**CCDC47 – PAT complex subunit CCDC47 in Equus caballus [ENSECAP00000012066]**

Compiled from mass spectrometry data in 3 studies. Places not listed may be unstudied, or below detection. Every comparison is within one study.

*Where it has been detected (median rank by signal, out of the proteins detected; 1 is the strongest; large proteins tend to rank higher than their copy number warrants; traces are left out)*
  myofibroblasts	rank 740 of 3200 (1 study)
  left atrium	rank 2200 of 4500 (1 study)
  left ventricle	rank 2300 of 4500 (1 study)
  superficial digital flexor tendon	rank 2300 of 4600 (1 study)
  right atrium	rank 2400 of 4800 (1 study)
  right ventricle	rank 2400 of 4600 (1 study)
  common digital extensor tendon	rank 2300 of 3800 (1 study)
  deep digital flexor tendon	rank 2700 of 3900 (1 study)